Caenorhabditis elegans smc-3 – Structural maintenance of chromosomes protein 3

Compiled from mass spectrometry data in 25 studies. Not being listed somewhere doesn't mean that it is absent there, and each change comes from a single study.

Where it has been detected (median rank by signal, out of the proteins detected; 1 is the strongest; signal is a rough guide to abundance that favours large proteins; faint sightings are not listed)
• young adult	#790 of 5200 (2 studies, 600 to 980)
• gonad	#670 of 2500 (1 study)
• whole animal	#1100 of 5000 (3 studies, 1100 to 1200)
• whole organism	#1300 of 4100 (6 studies, 870 to 1700)
• embryo	#900 of 1900 (1 study)
• L4 larva	#2300 of 6000 (1 study)
• gravid adult	#1900 of 3400 (1 study)
• larva	#2000 of 3300 (1 study)
• dauer larva	#2000 of 3100 (1 study)
• whole body	#2900 of 5200 (6 studies, 1600 to 3700)

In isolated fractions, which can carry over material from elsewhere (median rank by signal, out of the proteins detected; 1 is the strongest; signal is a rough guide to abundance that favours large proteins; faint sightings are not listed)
• whole-animal lysate, insoluble fraction	#450 of 2700 (1 study)
• whole-animal lysate, soluble fraction	#930 of 4000 (1 study)
• whole animal, insoluble fraction	#1100 of 3900 (1 study)

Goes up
• single whole adult Caenorhabditis elegans worms; adult day 10 vs adult day 1: quantified only in Day 10 (n=10)
• insoluble protein aggregates from Caenorhabditis elegans; day 6 vs day 0, wild type: 1.7× (n=3)
• whole 4-day-old adult Caenorhabditis elegans EG1285 unc-47p::GFP GABAergic reporter worms; 200 µg/mL silica nanoparticles vs water mock control: 1.7× (n=6)

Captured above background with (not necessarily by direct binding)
• streptavidin pull-downs from young adult Caenorhabditis elegans with transgenes expressed in body wall muscle; UNC-45-miniTurbo proximity labelling vs UNC-45-FLAG negative control: quantified only in UNC-45 miniTurbo (n=5)

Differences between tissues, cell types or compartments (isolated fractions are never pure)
• Caenorhabditis elegans; gonad vs intestine, single-worm tissue: quantified only in gonad, 1 worm (n=6)